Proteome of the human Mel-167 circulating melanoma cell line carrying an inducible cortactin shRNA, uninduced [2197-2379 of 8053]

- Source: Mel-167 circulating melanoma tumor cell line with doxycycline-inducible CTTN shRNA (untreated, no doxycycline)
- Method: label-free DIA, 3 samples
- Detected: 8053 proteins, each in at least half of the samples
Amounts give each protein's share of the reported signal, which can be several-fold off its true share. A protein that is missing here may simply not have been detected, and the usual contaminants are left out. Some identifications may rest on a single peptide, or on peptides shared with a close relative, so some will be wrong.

- RBBP5 (Retinoblastoma-binding protein 5) [Q15291] | 71 ppm
- FIP1L1 (Pre-mRNA 3'-end-processing factor FIP1) [Q6UN15] | 71 ppm
- STAT5A/STAT5B (Signal transducer and activator of transcription 5A) [P42229] | 71 ppm
- GLB1 (Beta-galactosidase) [P16278] | 71 ppm
- GAK (Cyclin-G-associated kinase) [O14976] | 71 ppm
- NBEA (Neurobeachin) [Q8NFP9] | 70 ppm
- CUTA (Protein CutA) [O60888] | 70 ppm
- ATP2C1 (Calcium-transporting ATPase type 2C member 1) [P98194] | 70 ppm
- ITGAV (Integrin alpha-V) [P06756] | 70 ppm
- TMED7 (Transmembrane emp24 domain-containing protein 7) [Q9Y3B3] | 70 ppm
- XRCC1 (DNA repair protein XRCC1) [P18887] | 70 ppm
- MCAT (Malonyl-CoA-acyl carrier protein transacylase, mitochondrial) [Q8IVS2] | 70 ppm
- VPS28 (Vacuolar protein sorting-associated protein 28 homolog) [Q9UK41] | 70 ppm
- LPIN1 (Phosphatidate phosphatase LPIN1) [Q14693] | 70 ppm
- DNAJC11 (DnaJ homolog subfamily C member 11) [Q9NVH1] | 70 ppm
- ENO2 (Gamma-enolase) [P09104] | 70 ppm
- MAOB (Amine oxidase [flavin-containing] B) [P27338] | 70 ppm
- TDRD7 (Tudor domain-containing protein 7) [Q8NHU6] | 70 ppm
- RANBP17/XPO7 (Ran-binding protein 17) [Q9H2T7] | 70 ppm
- MAP4K4/MINK1/TNIK (Mitogen-activated protein kinase kinase kinase kinase 4) [O95819] | 70 ppm
- PRPF38B (Pre-mRNA-splicing factor 38B) [Q5VTL8] | 70 ppm
- IFT27 (Intraflagellar transport protein 27 homolog) [Q9BW83] | 70 ppm
- MRPS6 (Small ribosomal subunit protein bS6m) [P82932] | 70 ppm
- STAG2 (Cohesin subunit SA-2) [Q8N3U4] | 70 ppm
- ACOX1 (Peroxisomal acyl-coenzyme A oxidase 1) [Q15067] | 69 ppm
- MTAP (S-methyl-5'-thioadenosine phosphorylase) [Q13126] | 69 ppm
- ZNF512 (Zinc finger protein 512) [Q96ME7] | 69 ppm
- TMEM214 (Transmembrane protein 214) [Q6NUQ4] | 69 ppm
- TFG (Protein TFG) [Q92734] | 69 ppm
- SMARCE1 (SWI/SNF-related matrix-associated actin-dependent regulator of chromatin subfamily E member 1) [Q969G3] | 69 ppm
- ATPAF2 (ATP synthase mitochondrial F1 complex assembly factor 2) [Q8N5M1] | 69 ppm
- NEDD4L (E3 ubiquitin-protein ligase NEDD4-like) [Q96PU5] | 69 ppm
- ELOB (Elongin-B) [Q15370] | 69 ppm
- PALS2 (Protein PALS2) [Q9NZW5] | 69 ppm
- GIT1 (ARF GTPase-activating protein GIT1) [Q9Y2X7] | 69 ppm
- COG2 (Conserved oligomeric Golgi complex subunit 2) [Q14746] | 69 ppm
- KLC1 (Kinesin light chain 1) [Q07866] | 69 ppm
- IL1RAP (Interleukin-1 receptor accessory protein) [Q9NPH3] | 69 ppm
- UBXN1 (UBX domain-containing protein 1) [Q04323] | 69 ppm
- SMARCD1 (SWI/SNF-related matrix-associated actin-dependent regulator of chromatin subfamily D member 1) [Q96GM5] | 69 ppm
- MLYCD (Malonyl-CoA decarboxylase, mitochondrial) [O95822] | 69 ppm
- PDCD4 (Programmed cell death protein 4) [Q53EL6] | 69 ppm
- HSPBP1 (Hsp70-binding protein 1) [Q9NZL4] | 69 ppm
- WFS1 (Wolframin) [O76024] | 69 ppm
- RPL23 (Large ribosomal subunit protein uL14) [P62829] | 69 ppm
- UAP1L1 (UDP-N-acetylhexosamine pyrophosphorylase-like protein 1) [Q3KQV9] | 69 ppm
- NEDD8 (Ubiquitin-like protein NEDD8) [Q15843] | 68 ppm
- TTLL12 (Tubulin--tyrosine ligase-like protein 12) [Q14166] | 68 ppm
- NLN (Neurolysin, mitochondrial) [Q9BYT8] | 68 ppm
- EMC4 (ER membrane protein complex subunit 4) [Q5J8M3] | 68 ppm
- UFSP2 (Ufm1-specific protease 2) [Q9NUQ7] | 68 ppm
- KMT2A (Histone-lysine N-methyltransferase 2A) [Q03164] | 68 ppm
- ALDH3A2 (Aldehyde dehydrogenase family 3 member A2) [P51648] | 68 ppm
- CHD1L (Chromodomain-helicase-DNA-binding protein 1-like) [Q86WJ1] | 68 ppm
- PLEKHO2 (Pleckstrin homology domain-containing family O member 2) [Q8TD55] | 68 ppm
- ZC3H13 (Zinc finger CCCH domain-containing protein 13) [Q5T200] | 68 ppm
- PML (Protein PML) [P29590] | 68 ppm
- FTSJ3 (pre-rRNA 2'-O-ribose RNA methyltransferase FTSJ3) [Q8IY81] | 68 ppm
- FAM91A1 (Protein FAM91A1) [Q658Y4] | 68 ppm
- HERC2 (E3 ubiquitin-protein ligase HERC2) [O95714] | 68 ppm
- SUN2 (SUN domain-containing protein 2) [Q9UH99] | 68 ppm
- PBXIP1 (Pre-B-cell leukemia transcription factor-interacting protein 1) [Q96AQ6] | 68 ppm
- SKIC8 (Superkiller complex protein 8) [Q9GZS3] | 68 ppm
- NUSAP1 (Nucleolar and spindle-associated protein 1) [Q9BXS6] | 68 ppm
- WDR18 (WD repeat-containing protein 18) [Q9BV38] | 68 ppm
- NUP58 (Nucleoporin p58/p45) [Q9BVL2] | 68 ppm
- RPE (Ribulose-phosphate 3-epimerase) [Q96AT9] | 68 ppm
- TMUB1 (Transmembrane and ubiquitin-like domain-containing protein 1) [Q9BVT8] | 68 ppm
- UBE2T (Ubiquitin-conjugating enzyme E2 T) [Q9NPD8] | 68 ppm
- ALG2 (Alpha-1,3/1,6-mannosyltransferase ALG2) [Q9H553] | 68 ppm
- TIMM22 (Mitochondrial import inner membrane translocase subunit Tim22) [Q9Y584] | 68 ppm
- GSK3A (Glycogen synthase kinase-3 alpha) [P49840] | 68 ppm
- DNAJC2 (DnaJ homolog subfamily C member 2) [Q99543] | 67 ppm
- POLR2A (DNA-directed RNA polymerase II subunit RPB1) [P24928] | 67 ppm
- ICAM1 (Intercellular adhesion molecule 1) [P05362] | 67 ppm
- CDC40 (Pre-mRNA-processing factor 17) [O60508] | 67 ppm
- RPL11 (Large ribosomal subunit protein uL5) [P62913] | 67 ppm
- BID (BH3-interacting domain death agonist) [P55957] | 67 ppm
- GGH (Gamma-glutamyl hydrolase) [Q92820] | 67 ppm
- LIG1 (DNA ligase 1) [P18858] | 67 ppm
- UBE2O ((E3-independent) E2 ubiquitin-conjugating enzyme) [Q9C0C9] | 67 ppm
- NDUFS7 (NADH dehydrogenase [ubiquinone] iron-sulfur protein 7, mitochondrial) [O75251] | 67 ppm
- RABEPK (Rab9 effector protein with kelch motifs) [Q7Z6M1] | 67 ppm
- WWP2/ITCH/WWP1 (NEDD4-like E3 ubiquitin-protein ligase WWP2) [O00308] | 67 ppm
- RPF2 (Ribosome production factor 2 homolog) [Q9H7B2] | 67 ppm
- COMT (Catechol O-methyltransferase) [P21964] | 67 ppm
- NDUFAF1 (Complex I intermediate-associated protein 30, mitochondrial) [Q9Y375] | 67 ppm
- PIEZO1 (Piezo-type mechanosensitive ion channel component 1) [Q92508] | 67 ppm
- PCID2 (PCI domain-containing protein 2) [Q5JVF3] | 67 ppm
- CCDC127 (Coiled-coil domain-containing protein 127) [Q96BQ5] | 67 ppm
- NSUN5 (28S rRNA (cytosine-C(5))-methyltransferase) [Q96P11] | 67 ppm
- PLXNA3/PLXNA1 (Plexin-A3) [P51805] | 67 ppm
- LYAR (Cell growth-regulating nucleolar protein) [Q9NX58] | 67 ppm
- NFATC2 (Nuclear factor of activated T-cells, cytoplasmic 2) [Q13469] | 67 ppm
- GPX8 (Probable glutathione peroxidase 8) [Q8TED1] | 67 ppm
- DPH2 (2-(3-amino-3-carboxypropyl)histidine synthase subunit 2) [Q9BQC3] | 66 ppm
- UBE2H (Ubiquitin-conjugating enzyme E2 H) [P62256] | 66 ppm
- ACTR1A (Alpha-centractin) [P61163] | 66 ppm
- QTRT1 (Queuine tRNA-ribosyltransferase catalytic subunit 1) [Q9BXR0] | 66 ppm
- EDRF1 (Erythroid differentiation-related factor 1) [Q3B7T1] | 66 ppm
- TMTC3 (Protein O-mannosyl-transferase TMTC3) [Q6ZXV5] | 66 ppm
- PTGFRN (Prostaglandin F2 receptor negative regulator) [Q9P2B2] | 66 ppm
- ELF1 (ETS-related transcription factor Elf-1) [P32519] | 66 ppm
- OGA (Protein O-GlcNAcase) [O60502] | 66 ppm
- PPIF (Peptidyl-prolyl cis-trans isomerase F, mitochondrial) [P30405] | 66 ppm
- BBC3 (Bcl-2-binding component 3, isoforms 1/2) [Q9BXH1] | 66 ppm
- FITM2 (Acyl-coenzyme A diphosphatase FITM2) [Q8N6M3] | 66 ppm
- CDC27 (Cell division cycle protein 27 homolog) [P30260] | 66 ppm
- NSA2 (Ribosome biogenesis protein NSA2 homolog) [O95478] | 66 ppm
- LGALS1 (Galectin-1) [P09382] | 66 ppm
- DNAJC10 (DnaJ homolog subfamily C member 10) [Q8IXB1] | 66 ppm
- ANKRD28/ANKRD44 (Serine/threonine-protein phosphatase 6 regulatory ankyrin repeat subunit A) [O15084] | 66 ppm
- RB1 (Retinoblastoma-associated protein) [P06400] | 66 ppm
- RSF1 (Remodeling and spacing factor 1) [Q96T23] | 66 ppm
- STRBP (Spermatid perinuclear RNA-binding protein) [Q96SI9] | 66 ppm
- ALDH6A1 (Methylmalonate-semialdehyde/malonate-semialdehyde dehydrogenase [acylating], mitochondrial) [Q02252] | 66 ppm
- TXNDC9 (Thioredoxin domain-containing protein 9) [O14530] | 66 ppm
- PTPRJ (Receptor-type tyrosine-protein phosphatase eta) [Q12913] | 66 ppm
- TYMS (Thymidylate synthase) [P04818] | 66 ppm
- MAP2K6 (Dual specificity mitogen-activated protein kinase kinase 6) [P52564] | 66 ppm
- DIP2B (Disco-interacting protein 2 homolog B) [Q9P265] | 66 ppm
- SDF2 (Stromal cell-derived factor 2) [Q99470] | 65 ppm
- DNTTIP2 (Deoxynucleotidyltransferase terminal-interacting protein 2) [Q5QJE6] | 65 ppm
- MTR (Methionine synthase) [Q99707] | 65 ppm
- MAK16 (Protein MAK16 homolog) [Q9BXY0] | 65 ppm
- CCDC124 (Coiled-coil domain-containing protein 124) [Q96CT7] | 65 ppm
- PLCB3 (1-phosphatidylinositol 4,5-bisphosphate phosphodiesterase beta-3) [Q01970] | 65 ppm
- NAPRT (Nicotinate phosphoribosyltransferase) [Q6XQN6] | 65 ppm
- SPATS2 (Spermatogenesis-associated serine-rich protein 2) [Q86XZ4] | 65 ppm
- NCBP2 (Nuclear cap-binding protein subunit 2) [P52298] | 65 ppm
- TFCP2/UBP1 (Alpha-globin transcription factor CP2) [Q12800] | 65 ppm
- PPIL4 (Peptidyl-prolyl cis-trans isomerase-like 4) [Q8WUA2] | 65 ppm
- LPAR1 (Lysophosphatidic acid receptor 1) [Q92633] | 65 ppm
- SMPD4 (Sphingomyelin phosphodiesterase 4) [Q9NXE4] | 65 ppm
- TEX10 (Testis-expressed protein 10) [Q9NXF1] | 65 ppm
- MEF2D (Myocyte-specific enhancer factor 2D) [Q14814] | 65 ppm
- TRNT1 (CCA tRNA nucleotidyltransferase 1, mitochondrial) [Q96Q11] | 65 ppm
- UBXN7 (UBX domain-containing protein 7) [O94888] | 65 ppm
- FAM98A (Protein FAM98A) [Q8NCA5] | 65 ppm
- PPFIBP1 (Liprin-beta-1) [Q86W92] | 65 ppm
- HAGH (Hydroxyacylglutathione hydrolase, mitochondrial) [Q16775] | 65 ppm
- SDF2L1 (Stromal cell-derived factor 2-like protein 1) [Q9HCN8] | 65 ppm
- NUDT16L1 (Tudor-interacting repair regulator protein) [Q9BRJ7] | 65 ppm
- MPI (Mannose-6-phosphate isomerase) [P34949] | 65 ppm
- TATDN1 (Deoxyribonuclease TATDN1) [Q6P1N9] | 65 ppm
- PNPLA6 (Patatin-like phospholipase domain-containing protein 6) [Q8IY17] | 65 ppm
- PAF1 (RNA polymerase II-associated factor 1 homolog) [Q8N7H5] | 64 ppm
- PIK3C3 (Phosphatidylinositol 3-kinase catalytic subunit type 3) [Q8NEB9] | 64 ppm
- NUP153 (Nuclear pore complex protein Nup153) [P49790] | 64 ppm
- MBD3 (Methyl-CpG-binding domain protein 3) [O95983] | 64 ppm
- THEM4 (Acyl-coenzyme A thioesterase THEM4) [Q5T1C6] | 64 ppm
- USP19 (Ubiquitin carboxyl-terminal hydrolase 19) [O94966] | 64 ppm
- NENF (Neudesin) [Q9UMX5] | 64 ppm
- ZNF638 (Zinc finger protein 638) [Q14966] | 64 ppm
- MDC1 (Mediator of DNA damage checkpoint protein 1) [Q14676] | 64 ppm
- METTL1 (tRNA (guanine-N(7)-)-methyltransferase) [Q9UBP6] | 64 ppm
- RPA3 (Replication protein A 14 kDa subunit) [P35244] | 64 ppm
- DCTN4 (Dynactin subunit 4) [Q9UJW0] | 64 ppm
- DHX36 (ATP-dependent DNA/RNA helicase DHX36) [Q9H2U1] | 64 ppm
- GABPA (GA-binding protein alpha chain) [Q06546] | 64 ppm
- RICTOR (Rapamycin-insensitive companion of mTOR) [Q6R327] | 64 ppm
- TRIR (Telomerase RNA component interacting RNase) [Q9BQ61] | 64 ppm
- POLR1B (DNA-directed RNA polymerase I subunit RPA2) [Q9H9Y6] | 64 ppm
- POGZ (Pogo transposable element with ZNF domain) [Q7Z3K3] | 64 ppm
- OAS3 (2'-5'-oligoadenylate synthase 3) [Q9Y6K5] | 64 ppm
- MAGOH/MAGOHB (Protein mago nashi homolog) [P61326] | 64 ppm
- ATP6V1H (V-type proton ATPase subunit H) [Q9UI12] | 64 ppm
- SPR (Sepiapterin reductase) [P35270] | 64 ppm
- FAM114A2 (Protein FAM114A2) [Q9NRY5] | 64 ppm
- EXOSC2 (Exosome complex component RRP4) [Q13868] | 64 ppm
- TRRAP (Transformation/transcription domain-associated protein) [Q9Y4A5] | 64 ppm
- SNW1 (SNW domain-containing protein 1) [Q13573] | 64 ppm
- FHOD1 (FH1/FH2 domain-containing protein 1) [Q9Y613] | 64 ppm
- GPALPP1 (GPALPP motifs-containing protein 1) [Q8IXQ4] | 64 ppm
- LSM4 (U6 snRNA-associated Sm-like protein LSm4) [Q9Y4Z0] | 63 ppm
- BMS1 (Ribosome biogenesis protein BMS1 homolog) [Q14692] | 63 ppm
- HECTD3 (E3 ubiquitin-protein ligase HECTD3) [Q5T447] | 63 ppm
- EEFSEC (Selenocysteine-specific elongation factor) [P57772] | 63 ppm
- PTPN9 (Tyrosine-protein phosphatase non-receptor type 9) [P43378] | 63 ppm
- CNPY4 (Protein canopy homolog 4) [Q8N129] | 63 ppm
- TACC1 (Transforming acidic coiled-coil-containing protein 1) [O75410] | 63 ppm
- PDLIM1 (PDZ and LIM domain protein 1) [O00151] | 63 ppm
- BNIP1 (Vesicle transport protein SEC20) [Q12981] | 63 ppm